FER Tyrosine-protein kinase Fer, Homo sapiens

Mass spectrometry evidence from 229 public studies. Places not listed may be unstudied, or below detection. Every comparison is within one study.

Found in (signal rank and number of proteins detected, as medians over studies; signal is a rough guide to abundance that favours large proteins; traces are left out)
- hCMEC/D3 cells: rank 180 of 3200 (1 study)
- fibroblasts: rank 320 of 4700 (3 studies, 160 to 3900)
- skin-derived mast cells: rank 900 of 4100 (1 study)
- blood serum: rank 580 of 1300 (1 study)
- blood platelets: rank 970 of 3700 (2 studies, 460 to 1500)
- melanoma cells: rank 1700 of 7400 (1 study)
- chorionic villi: rank 760 of 1500 (1 study)
- MO3.13 cells: rank 760 of 1300 (1 study)
- synovial membrane: rank 1800 of 7000 (1 study)
- skin fibroblasts: rank 1900 of 6700 (2 studies, 330 to 3500)
- myotubes: rank 1700 of 4800 (1 study)
- platelets: rank 1500 of 3500 (3 studies, 1200 to 2000)
- cervical squamous cell carcinoma cells: rank 2300 of 6300 (1 study)
- mesangial cells: rank 2400 of 6800 (1 study)
- U251 cells: rank 1800 of 3600 (1 study)
- giant cell tumor of bone cells: rank 2600 of 7000 (1 study)
- osteosarcoma cells: rank 2700 of 7100 (1 study)
- embryoid bodies: rank 3100 of 9500 (1 study)
- NCI-H929 cells: rank 3000 of 8500 (1 study)
- sperm: rank 2700 of 6800 (2 studies, 1600 to 3700)
- bone marrow mesenchymal stem cells: rank 2800 of 7100 (1 study)
- B cells: rank 2200 of 4400 (2 studies, 140 to 4200)
- cultured breast cell line: rank 2700 of 6900 (1 study)
- EA.hy926 cells: rank 2900 of 7900 (2 studies, 2700 to 3200)
- adipose tissue mast cells: rank 1800 of 3000 (1 study)
- peripheral blood mononuclear cells: rank 2300 of 4500 (2 studies, 350 to 4200)
- DAOY cells: rank 2900 of 7000 (1 study)
- osteoblasts: rank 2900 of 7100 (1 study)
- left atrium: rank 2600 of 5300 (1 study)
- medulloblastoma: rank 3300 of 8200 (1 study)
- cardiac organoids: rank 2900 of 6600 (1 study)
- ARPE-19 cells: rank 3300 of 8300 (1 study)
- medulloblastoma tumor: rank 3300 of 8300 (1 study)
- HepG2 cells: rank 3200 of 7700 (13 studies, middle half 2700 to 4200)
- SK-MEL-147 cells: rank 3300 of 8000 (1 study)
- iPSC-derived astrocytes (Homo sapiens with JC polyomavirus): rank 3300 of 7600 (1 study)
- HEK293T cells: rank 3200 of 7300 (4 studies, 1300 to 4700)
- MM.1S cells: rank 2800 of 5400 (5 studies, 1800 to 3600)
- endothelial colony forming cells: rank 3500 of 8300 (1 study)
- urothelial cells (Homo sapiens with BK polyomavirus): rank 3400 of 7500 (1 study)
- urothelial cells: rank 3400 of 7500 (1 study)
- testis: rank 2900 of 5700 (1 study)
- kidney: rank 3100 of 6400 (1 study)
- HepAD38 cells: rank 2600 of 4400 (1 study)
- induced neurons: rank 3600 of 8100 (2 studies, 2800 to 4300)
- THP-1 cells: rank 3200 of 6400 (3 studies, 1800 to 4000)
- LM2 cells: rank 3500 of 7400 (1 study)
- iPSC-derived neural cells: rank 3700 of 8300 (1 study)
- liver endothelial cells: rank 3700 of 8400 (1 study)
- right atrium: rank 3000 of 5300 (1 study)
- HT-1080 cells: rank 3800 of 8500 (2 studies)
- soleus muscle: rank 3100 of 5800 (1 study)
- coronary artery smooth muscle cells: rank 2600 of 4000 (1 study)
- interventricular septum: rank 3000 of 5400 (1 study)
- cardiac endothelial cells: rank 3800 of 8400 (1 study)
- KMS-34 cells: rank 2800 of 4700 (1 study)
- HFFF2 cells: rank 3400 of 6700 (1 study)
- Jurkat cells: rank 3700 of 7600 (6 studies, 3100 to 5800)
- HEK293T cells (Homo sapiens with Severe acute respiratory syndrome coronavirus 2): rank 3000 of 5200 (1 study)
- blood outgrowth endothelial cells: rank 3900 of 8300 (1 study)
- SaOS-2 cells: rank 3600 of 7000 (1 study)
- renal proximal tubular epithelial cells: rank 3800 of 7500 (1 study)
- lentoid bodies: rank 4100 of 8700 (1 study)
- VL-17A cells: rank 3400 of 6100 (1 study)
- GAMG cells: rank 3600 of 6600 (1 study)
- HFFF-TERT fibroblasts (Homo sapiens with Human betaherpesvirus 5): rank 3700 of 7000 (2 studies, 3600 to 3900)
- kidney endothelial cells: rank 4100 of 8500 (1 study)
- renal proximal tubular epithelial cells (Homo sapiens with BK polyomavirus): rank 3900 of 7500 (1 study)
- iPSC-derived microglia: rank 3600 of 6500 (1 study)
- HaCaT cells: rank 3400 of 5800 (1 study)
- OPM-2 cells: rank 4100 of 8100 (1 study)
- Caco-2 cells (Homo sapiens with Severe acute respiratory syndrome coronavirus 2): rank 3900 of 7400 (1 study)
- lung endothelial cells: rank 4200 of 8500 (1 study)
- aortic endothelial cells: rank 4200 of 8600 (1 study)
- MDA-MB-231-LM2 cells: rank 3400 of 5600 (1 study)
- fibroblasts (Homo sapiens with Murine respirovirus): rank 3900 of 7300 (1 study)
- NALM-6 cells: rank 4100 of 8100 (1 study)
- SK-MEL-2 cells: rank 3700 of 6600 (1 study)
- brain endothelial cells: rank 4200 of 8500 (1 study)
- K562 cells: rank 3900 of 7400 (8 studies, middle half 2800 to 4400)
- HCT116 cells: rank 3800 of 7000 (12 studies, middle half 3100 to 4200)
- kidney tubular epithelial cells: rank 4400 of 9200 (1 study)
- choroid plexus organoids: rank 3700 of 6300 (1 study)
- HaCaT cells (Homo sapiens with Human alphaherpesvirus 1): rank 3500 of 5800 (1 study)
- JeKo-1 cells: rank 3400 of 5500 (1 study)
- PSN1 cells: rank 4400 of 8900 (1 study)
- Caco-2 cells: rank 3800 of 6800 (3 studies, 3000 to 3900)
- CD4+ CAR-T cells: rank 3300 of 5100 (1 study)
- pancreatic tumor: rank 4300 of 8200 (2 studies, 3900 to 4700)
- MDA-MB-231 cells: rank 4400 of 8500 (6 studies, 1100 to 6100)
- U2OS cells: rank 4300 of 8000 (5 studies, 3600 to 6800)
- bone marrow mesenchymal stromal cells: rank 3600 of 5800 (1 study)
- lymphoma cell lines: rank 4600 of 9100 (1 study)
- valve interstitial cells: rank 4200 of 7600 (1 study)
- AMO-1 cells: rank 3500 of 5300 (1 study)
- iPSC-derived midbrain progenitor cells: rank 4000 of 6700 (1 study)
- foreskin fibroblasts: rank 4100 of 7200 (1 study)
- HFFF2 cells (Homo sapiens with Human betaherpesvirus 5): rank 4000 of 6800 (1 study)
- HFFF-TERT fibroblasts (Homo sapiens with human cytomegalovirus): rank 3700 of 5800 (1 study)
- HAP1 cells: rank 4500 of 8300 (2 studies, 3500 to 5400)
- Calu-3 cells (Homo sapiens with Severe acute respiratory syndrome coronavirus 2): rank 4200 of 7400 (2 studies, 4000 to 4400)
- colon cancer cells: rank 3900 of 6100 (1 study)
- thoracic aorta: rank 4100 of 6800 (1 study)
- synovial fibroblasts: rank 3800 of 6000 (1 study)
- white matter: rank 4200 of 6900 (1 study)
- JJN-3 cells: rank 4600 of 8400 (1 study)
- SK-N-BE(2) cells: rank 4400 of 7600 (1 study)
- bronchial epithelial cells: rank 3700 of 5500 (1 study)
- bone marrow plasma cells: rank 3900 of 5900 (1 study)
- dermal fibroblasts: rank 3900 of 5900 (3 studies, 1400 to 5400)
- LS1034 cells: rank 4500 of 7900 (1 study)
- Kasumi-1 cells: rank 3900 of 5900 (1 study)
- SK-MEL-28 cells: rank 5300 of 11000 (1 study)
- KG-1a cells: rank 3900 of 6000 (1 study)
- GP2d cells: rank 4000 of 6200 (1 study)
- HEK293 cells: rank 4600 of 8100 (8 studies, middle half 3400 to 5500)
- A375 cells: rank 4500 of 7600 (2 studies, 3800 to 5100)
- exocrine pancreas: rank 4300 of 6700 (1 study)
- hippocampal graft (Homo sapiens with Mus musculus): rank 4500 of 7600 (1 study)
- MV4-11 cells: rank 4500 of 7400 (1 study)
- RKO cells: rank 4000 of 5900 (1 study)
- induced pluripotent stem cells: rank 4400 of 7100 (1 study)
- D283 Med cells: rank 5100 of 9600 (1 study)
- glioblastoma cells: rank 4500 of 7200 (3 studies, 2600 to 5900)
- hTERT RPE-1 cells: rank 4600 of 7800 (2 studies, 4100 to 5200)
- IMR-90 cells: rank 4500 of 7500 (1 study)
- ovarian clear cell carcinoma cells: rank 4100 of 6100 (1 study)
- 1321N1 cells: rank 5500 of 11000 (1 study)
- QBI-293 cells: rank 4400 of 7000 (1 study)
- Calu-3 cells: rank 4500 of 7400 (1 study)
- pancreatic islets: rank 4500 of 6900 (1 study)
- HT-29 cells: rank 4500 of 7100 (2 studies, 4400 to 4600)
- midbrain organoids: rank 4300 of 6300 (1 study)
- HUVEC: rank 5100 of 8900 (2 studies, 4000 to 6300)
- mesenchymal stem cells: rank 4700 of 7500 (1 study)
- BT-549 cells: rank 4600 of 7000 (1 study)
- H460 cells: rank 4400 of 6500 (1 study)
- KBM-7 cells: rank 4800 of 7500 (1 study)
- prefrontal cortex: rank 5100 of 8500 (1 study)
- HMC3 cells: rank 5000 of 8200 (1 study)
- A-498 cells: rank 4800 of 7400 (1 study)
- SUM159PT cells: rank 4700 of 7200 (1 study)
- fibroblasts (Homo sapiens with human cytomegalovirus): rank 4500 of 6600 (1 study)
- retinal pigment epithelium: rank 4700 of 7100 (1 study)
- HMy2.C1R cells: rank 5000 of 7700 (1 study)
- cerebral organoids: rank 5000 of 7800 (1 study)
- A549-hACE2 cells: rank 4600 of 6700 (1 study)
- LPS141 cells: rank 5200 of 8200 (1 study)
- SH-SY5Y cells: rank 5600 of 9400 (5 studies, 4300 to 6700)
- embryonic stem cells: rank 5600 of 9300 (2 studies, 4900 to 6300)
- MCF10A cells: rank 5000 of 7200 (3 studies, 3600 to 5700)
- iPSC-derived cardiomyocytes: rank 6200 of 11000 (1 study)
- iPSC-derived dopaminergic neurons: rank 5600 of 8800 (1 study)
- BLM cells: rank 5300 of 7700 (1 study)
- trophectoderm-like cells: rank 5600 of 8600 (1 study)
- KCNR cells: rank 5600 of 8700 (1 study)
- MEL202 R625G-DEG cells: rank 5400 of 7900 (1 study)
- RC-K8 cells: rank 5400 of 7800 (1 study)
- head and neck squamous cell carcinoma tumor: rank 6000 of 9200 (1 study)
- PC-3 cells: rank 5700 of 8300 (2 studies, 5200 to 6200)
- Huh7 cells: rank 6300 of 9800 (3 studies, 3900 to 7100)
- LS180 cells: rank 6700 of 11000 (1 study)
- MDA-MB-468 cells: rank 7100 of 11000 (1 study)
- Merkel cell carcinoma xenograft tumor (Homo sapiens with Mus musculus): rank 7200 of 11000 (1 study)

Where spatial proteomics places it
- nucleus: U2OS cells, SGBS preadipocytes
- plasma membrane: iNeurons

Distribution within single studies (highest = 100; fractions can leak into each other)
- biliary tract cancer cell lines 100, thyroid cancer cells 86, kidney cancer cell lines 54, haematopoietic and lymphoid cancer cell lines 52, down to bone cancer cell lines 22
- HCC38 cells 100, CAL-51 cells 95, MDA-MB-157 cells 72, SUM149PT cells 70, down to MCF7 cells 49
- CCRF-HSB-2 cells 100, MOLT-3 cells 93, Kasumi-2 cells 86, Jurkat cells 86, down to 697 cells 20
- SK-MEL-2 cells 100, SK-MEL-147 cells 92, K562 cells 44, LPS141 cells 34, down to NCI-H2030 cells 9

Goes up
- EBV infection (4 days) vs uninfected — primary B cells isolated from human peripheral blood and cultured — 1.3x (n=3)
- EBV infection (7 days) vs uninfected — primary B cells isolated from human peripheral blood and cultured — 1.7x (n=3)
- EBV infection (14 days) vs uninfected — primary B cells isolated from human peripheral blood and cultured — 2x (n=3)
- EBV infection (28 days) vs uninfected — primary B cells isolated from human peripheral blood and cultured — 2x (n=3)
- cortical organoids (IDMA medium) vs undifferentiated iPSCs — 10-week cortical organoids differentiated from human induced pluripotent stem cells vs human induced pluripotent stem cells (UCLiOO017-A-1 line) — 2.3x (n=3)
- cortical organoids (BrainPhys medium) vs undifferentiated iPSCs — 10-week cortical organoids differentiated from human induced pluripotent stem cells vs human induced pluripotent stem cells (UCLiOO017-A-1 line) — 1.8x (n=3)
- rosiglitazone vs solvent control — adipocytes differentiated in culture from stromal vascular fraction cells of human subcutaneous adipose tissue — 1.7x (n=7)
- embryoid bodies vs iPSCs — embryoid bodies differentiated from human hi12 iPSCs vs human hi12 induced pluripotent stem cells — 1.6x (n=3)
- embryoid body differentiation vs undifferentiated stem cells — embryoid bodies differentiated from human H9 embryonic stem cells vs human H9 embryonic stem cells — 1.4x (n=3)
- gefitinib-resistant HCC827/GR vs parental HCC827 — human HCC827 lung adenocarcinoma cells — 2x (n=3)
- COX6B1 knockout vs wild type — human HEK293 cells — 2.6x (n=3)
- ATP5F1B knockout vs wild type — human HEK293 cells — 4.8x (n=3)
- HBO1 overexpression vs empty vector — human HEK293T cells — quantified only in HBO1 overexpression (n=3)
- MG132 (from 2 h after infection) vs no MG132, in vaccinia virus infection at 12 h — human HFFF-TERT fibroblasts — 2.3x (n=3)
- Ngn2-induced neurons (18 days) vs hiPSCs — human hiPSC-derived Ngn2-induced neurons vs human hiPSCs — 3.1x (n=2)
- day 1 vs day 0 of neuronal differentiation — H9 human embryonic stem cells differentiating into induced neurons by NGN2 induction — 2x (n=2)
- day 2 vs day 0 of neuronal differentiation — H9 human embryonic stem cells differentiating into induced neurons by NGN2 induction — 2.3x (n=2)
- day 4 vs day 0 of neuronal differentiation — H9 human embryonic stem cells differentiating into induced neurons by NGN2 induction — 3.7x (n=2)
- day 6 vs day 0 of neuronal differentiation — H9 human embryonic stem cells differentiating into induced neurons by NGN2 induction — 4x (n=2); this study has 3 more such comparisons
- day 7 of neuronal induction vs undifferentiated iPSCs — human iPSC-derived cells carrying doxycycline-inducible NGN2, cultured feeder-free — 2.6x (n=3)
- day 14 of neuronal induction vs undifferentiated iPSCs — human iPSC-derived cells carrying doxycycline-inducible NGN2, cultured feeder-free — 2.6x (n=3)
- day 60 vs day 5 of maturation, wild type — human iPSC-derived cardiomyocytes — 3.7x (n=3)
- day 60 vs day 5 of maturation, cTnC D65A mutant — human iPSC-derived cardiomyocytes — 3.4x (n=3)
- day 17 of differentiation vs day 0 — human induced pluripotent stem cells differentiated into keratinocytes in culture — 1.5x (n=5)
- CTL019 CAR-T cells (3 days) vs no CAR-T cells, non-targeting control — human JeKo-1 mantle cell lymphoma cells with CRISPR activation — 1.5x (n=3)
- differentiation day 4 (96 h) vs proliferating myoblasts (day -1) — immortalized human KM155C25 skeletal muscle satellite cells — 1.4x (n=3)
- DOT1L inhibitor plus EZH2 inhibitor vs DMSO — human OCI-Ly8 diffuse large B cell lymphoma cells — 1.5x (n=4)
- day 3 vs day 0 of neuronal induction, 2D culture — human ReNcell neural stem cells differentiated into neurons — 1.5x (n=2)
- day 8 vs day 0 of neuronal induction, 2D culture — human ReNcell neural stem cells differentiated into neurons — 1.6x (n=2)
- day 18 vs day 0 of neuronal induction, 2D culture — human ReNcell neural stem cells differentiated into neurons — 1.7x (n=2)
- day 8 vs day 0 of neuronal induction, 3D culture — human ReNcell neural stem cells differentiated into neurons — 1.6x (n=2)
- day 18 vs day 0 of neuronal induction, 3D culture — human ReNcell neural stem cells differentiated into neurons — 1.3x (n=2)
- hypoxia vs normoxia, both at pH 7.4 — human SW1222 colorectal cancer cells — 1.6x (n=3)
- reconditioning with whole blood vs decellularized — tissue-engineered human veins — 1.4x (n=15)

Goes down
- 22Rv1 prostate cancer cells vs benign RWPE-1 cells, both in MEM — human 22Rv1 prostate cancer cells vs human RWPE-1 benign prostate epithelial cells — 1.6x (n=3)
- TL12-186 (3 µM, 20 h) vs DMSO — washed human blood platelets incubated in platelet-rich plasma — 4.4x (n=3)
- STBD1 siRNA knockdown vs control siRNA — human clear cell renal cell carcinoma (ccRCC) cell line cells — 1.7x (n=3)
- vaccinia virus 6 h vs 18 h mock — human HFFF-TERT fibroblasts — 1.5x (n=3)
- vaccinia virus 8 h vs 18 h mock — human HFFF-TERT fibroblasts — 1.8x (n=3)
- vaccinia virus 12 h vs 18 h mock — human HFFF-TERT fibroblasts — 1.8x (n=3)
- vaccinia virus 18 h vs 18 h mock — human HFFF-TERT fibroblasts — 2x (n=3)
- vaccinia virus vs mock, both with AraC for 6 h — human HFFF-TERT fibroblasts — 1.4x (n=3)
- DMAG-17 (3 days) vs untreated — proliferative early-passage human IMR90 lung fibroblasts — quantified only in untreated (n=3)
- iPSC 201B7 vs parental dermal fibroblasts — human induced pluripotent stem cells 201B7 vs human dermal fibroblasts HDF1388 in culture — 4.2x (n=3)
- JC polyomavirus infection (day 21) vs mock infection — small extracellular vesicles from the supernatant of human iPSC-derived astrocytes — 1.7x (n=4)
- chronic BRAF-inhibitor resistant vs parental, both DMSO-treated — human K029A melanoma cells — 1.8x (n=3)
- LNCaP prostate cancer cells vs benign RWPE-1 cells, both in MEM — human LNCaP prostate cancer cells vs human RWPE-1 benign prostate epithelial cells — 2.9x (n=3)
- long-term estrogen deprivation vs parental regular medium — human MCF7 breast cancer cells — 1.6x (n=3)
- 5 uM brequinar (24 h) vs DMSO — human PaTu-8988T pancreatic cancer cells — 1.4x (n=3)
- PC3 prostate cancer cells vs benign RWPE-1 cells, both in MEM — human PC3 prostate cancer cells vs human RWPE-1 benign prostate epithelial cells — 1.9x (n=3)
- olaparib plus abiraterone vs olaparib alone (24 h) — patient-derived organoids from metastatic prostate cancer (line B110L) — 2.3x (n=2)
- CTCF degradation by IAA (24 h) vs untreated — human SEM B-cell acute lymphoblastic leukemia cells carrying an auxin-inducible degron on CTCF — 1.3x (n=3)
- CTCF degradation by IAA (48 h) vs untreated — human SEM B-cell acute lymphoblastic leukemia cells carrying an auxin-inducible degron on CTCF — 1.5x (n=3)
- temozolomide for 6 days vs untreated — human U251 glioblastoma cells under continuous temozolomide treatment — 1.6x (n=5)
- TBXT-inhibiting DARPin D4 vs control DARPin E3_5, both with non-targeting sgRNA — human UM-Chor1 chordoma cells expressing Cas9 — 1.9x (n=3)
- TBXT-inhibiting DARPin D4 vs control DARPin E3_5, both with IGFBP3 knockout — human UM-Chor1 chordoma cells expressing Cas9 — 1.5x (n=3)

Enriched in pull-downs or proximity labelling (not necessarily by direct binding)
- CAR-BirA BioID vs control construct — streptavidin pull-downs from human 16HBE bronchial epithelial cells — quantified only in CAR-BirA (n=4)
- TurboID-PARP7 pull-down vs parental cells without TurboID — streptavidin pull-downs of biotinylated proteins from human HAP1 cells — 7.6x (n=3)
- lysosomal APEX2 (LAMP1) vs cytosolic APEX2 (NES) — streptavidin pull-downs of APEX2-biotinylated proteins from human HEK293T cells — 5.1x (n=3)
- TurboID::SQSTM1 pull-down vs TurboID alone — streptavidin pull-downs of biotinylated proteins from human HEK-293T cells transduced with lentiviral constructs — 4.7x (n=4)
- XO44 probe vs DMSO without probe — streptavidin pull-downs from human MV4-11 cells — quantified only in MV4-11 XO44 (n=2)
- XO44 probe vs no-probe vehicle — XO44 probe pull-downs from human MV4-11 cells — 3.5x (n=2)
- XO44 probe vs no probe — XO44 probe pull-downs from human MV4-11 cells — quantified only in Probe only (n=2)
- 1 µM XO44 probe vs no probe (DMSO only) — XO44 probe pull-downs from human MV4-11 cells — quantified only in Probe only (n=2)

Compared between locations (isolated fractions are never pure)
- foreskin fibroblasts vs H9 embryonic stem cells — Homo sapiens — 1.3x higher (n=3)

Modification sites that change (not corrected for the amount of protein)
- T410 and/or S411 phosphorylation (P16591): differentiated adipocytes (solvent) vs preadipocytes — differentiated human SGBS adipocytes at day 12 vs human SGBS preadipocytes — 2.6x higher (n=4)
- Y714 tyrosine phosphorylation (P16591): CSK inhibitor (120 min) vs DMSO — human DOHH2 B-cell lymphoma cells — 3.1x lower (n=3)
- Y714 phosphotyrosine (P16591): BTK L528W vs wild-type BTK, both DMSO-treated — human TMD8 lymphoma cells expressing BTK — 2.3x higher (n=2)
- Y714 phosphotyrosine (P16591): pirtobrutinib vs DMSO in BTK L528W cells — human TMD8 lymphoma cells expressing BTK — 1.4x higher (n=3)
- Y714 tyrosine phosphorylation (P16591): 3-IB-PP1 (120 min) vs DMSO — human TMD8 B-cell lymphoma cells expressing analog-sensitive CSK-T266G — 2.3x lower (n=2)